# SARS1 (serine--tRNA ligase), Equus caballus

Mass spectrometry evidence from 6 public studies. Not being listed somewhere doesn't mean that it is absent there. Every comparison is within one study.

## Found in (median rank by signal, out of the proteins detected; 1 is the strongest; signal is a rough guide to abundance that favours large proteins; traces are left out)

myofibroblasts — no. 240 of 3200 (1 study)
endometrium — no. 700 of 2000 (1 study)
left ventricle — no. 1000 of 2700 (1 study)
right atrium — no. 1100 of 3000 (1 study)
articular cartilage — no. 1300 of 3000 (1 study)
superficial digital flexor tendon — no. 1700 of 4600 (1 study)
common digital extensor tendon — no. 1500 of 3800 (1 study)
left atrium — no. 1300 of 2800 (2 studies, 1200 to 1500)
deep digital flexor tendon — no. 1700 of 3900 (1 study)